Title: Mus musculus Mef2c – Myocyte-specific enhancer factor 2C

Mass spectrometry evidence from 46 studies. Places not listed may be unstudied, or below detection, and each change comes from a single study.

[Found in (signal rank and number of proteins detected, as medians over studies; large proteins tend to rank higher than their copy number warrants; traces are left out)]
* activated B cells	#1800 of 7800 (2 studies, 1500 to 2100)
* cortex	#2400 of 6700 (1 study)
* microglia	#2300 of 6100 (6 studies, 960 to 6200)
* B cells	#2600 of 6800 (2 studies, 1600 to 3500)
* forebrain excitatory neurons	#2200 of 4700 (1 study)
* spleen B cells	#2800 of 5900 (2 studies, 2600 to 2900)
* leukemia stem cells	#2900 of 6100 (2 studies, 2000 to 3800)
* BMA3.1A7 cells	#2800 of 5500 (1 study)
* marginal zone B cells	#2800 of 4900 (1 study)
* splenic marginal zone B cells	#2800 of 4900 (1 study)
* hippocampus	#3400 of 6800 (3 studies, 3200 to 4300)
* spleen	#3800 of 8300 (3 studies, 2800 to 4900)
* dentate gyrus granule cell layer	#2600 of 3700 (1 study)
* immortalized bone marrow-derived macrophages	#2900 of 4400 (1 study)
* cortical cultures (Mus musculus with Human alphaherpesvirus 1)	#2800 of 4100 (1 study)
* brain	#4300 of 7800 (5 studies, 4200 to 6700)
* cerebral cortex	#4000 of 6700 (6 studies, 2200 to 4400)
* heart	#3400 of 4900 (1 study)
* thoracic aorta	#5300 of 7900 (1 study)
* cortical neurons	#5600 of 8600 (1 study)
* blood progenitor cells	#5800 of 8300 (1 study)
* primary neurons	#6100 of 9200 (1 study)

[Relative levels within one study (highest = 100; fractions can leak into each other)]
* microglia 100, cultured microglia 3, BV-2 cells 2

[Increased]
* rapamycin vs no rapamycin, both with anti-IgM + anti-CD40 + IL-4 — primary B cells from mouse lymph nodes, activated in culture — 1.5× (n=3)
* CD3/CD28 activation for 24 h vs non-stimulated, empty vector — primary CD4+ T cells from mice transduced with an empty vector — 1.7× (n=4)
* E15.5 vs E14 — neocortex lysate of CD-1 mice — 1.9× (n=3)
* P0 vs E17 — neocortex lysate of CD-1 mice — 2.8× (n=3)

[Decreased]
* TLR9 ligand added vs none, in wild-type B cells stimulated with anti-IgM and anti-CD40 — splenic CD23+ B cells from mice, purified and stimulated in vitro — 1.9× (n=4)
* TLR9 ligand added vs none, in Rock1 knockout B cells stimulated with anti-IgM and anti-CD40 — splenic CD23+ B cells from mice, purified and stimulated in vitro — 1.7× (n=4)
* anti-IgM (40 h) vs naive — B cells purified from lymph nodes of adult C57BL/6 mice — 2× (n=3)
* anti-IgM + anti-CD40 (40 h) vs naive — B cells purified from lymph nodes of adult C57BL/6 mice — 2.6× (n=3)
* 4 weeks vs 1 week of age — brain of C57BL/6J mice — 1.6× (n=9)
* Mycobacterium tuberculosis infection (MOI 5, 24 h) vs uninfected — J774.2 mouse macrophage cells — 2.2× (n=3)
* Slc6a6 (TauT) knockout vs wild type — Lin-negative leukemia stem cells sorted from spleens of leukemic mice — 1.9× (n=5)
* Cln3Δex7/8 homozygous vs control, at 12 months of age — acutely isolated (CD11b MACS) microglia from mice — 1.5× (n=4)
* IFN-γ activation vs resting — phagosomes isolated from RAW264.7 mouse macrophages — 6.6× (n=3)

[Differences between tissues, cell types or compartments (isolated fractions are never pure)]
* pDC vs cDC1 — Mus musculus — 3.4× higher (n=4)

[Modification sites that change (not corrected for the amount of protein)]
* S222 phosphorylation (Q8CFN5): human ULK1 re-expression vs vector control, both starved in HBSS — ULK1/ULK2 double knockout mouse embryonic fibroblasts — 5.3× lower (n=5)
* S222 phosphorylation (Q8CFN5): high KCl (56 mM, 5 min) vs low KCl (5.6 mM, 5 min) — cultured hippocampal neurons from mouse embryos (DIV21) — 1.6× lower (n=4)
* S222 phosphorylation (Q8CFN5): pilocarpine-induced status epilepticus vs mock treatment, both 24 h after, diazepam given to both — hippocampus of adult male C57BL/6N mice — 1.8× lower (n=4)
* S222+S228 phosphorylation (Q8CFN5): TrkC D240A;D242A knock-in vs wild type — cortex of 4-6 week-old mice — 1.3× higher (n=4)